ykoD Putative HMP/thiamine import ATP-binding protein YkoD, Bacillus subtilis

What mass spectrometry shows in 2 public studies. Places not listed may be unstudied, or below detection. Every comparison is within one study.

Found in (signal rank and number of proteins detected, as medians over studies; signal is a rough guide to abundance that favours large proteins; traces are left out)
- cultured cells: #890 of 1600 (1 study)

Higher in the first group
- 20 h vs 8 h of biofilm growth, in pellicle biofilm of Bacillus subtilis NCIB 3610: 6.1-fold (n=3)
- 32 h vs 8 h of biofilm growth, in pellicle biofilm of Bacillus subtilis NCIB 3610: 7.1-fold (n=3)